**rpsJ (Small ribosomal subunit protein uS10) in Helicobacter pylori**

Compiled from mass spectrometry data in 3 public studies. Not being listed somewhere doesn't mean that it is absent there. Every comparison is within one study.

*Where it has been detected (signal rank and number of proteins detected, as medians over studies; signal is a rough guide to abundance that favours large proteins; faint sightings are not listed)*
- cultured cells [#79 of 1100 (3 studies, 13 to 150)]

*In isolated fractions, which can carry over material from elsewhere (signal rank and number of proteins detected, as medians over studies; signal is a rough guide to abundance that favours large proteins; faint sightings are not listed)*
- cultured cells, shaving supernatant [#180 of 800 (1 study)]

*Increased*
- shaving supernatant of live Helicobacter pylori strain J99 cells | trypsin shaving vs no trypsin, 10 min, unfixed cells | 2.7× (n=4)
- shaving supernatant of live Helicobacter pylori strain J99 cells | trypsin shaving vs no trypsin, 20 min, unfixed cells | 2.7× (n=4)
- shaving supernatant of live Helicobacter pylori strain J99 cells | trypsin shaving vs no trypsin, 30 min, unfixed cells | 2.9× (n=4)
- shaving supernatant of live Helicobacter pylori strain J99 cells | trypsin shaving vs no trypsin, 10 min, PFA-fixed cells | 2× (n=4)
- shaving supernatant of live Helicobacter pylori strain J99 cells | trypsin shaving vs no trypsin, 30 min, PFA-fixed cells | 1.8× (n=4)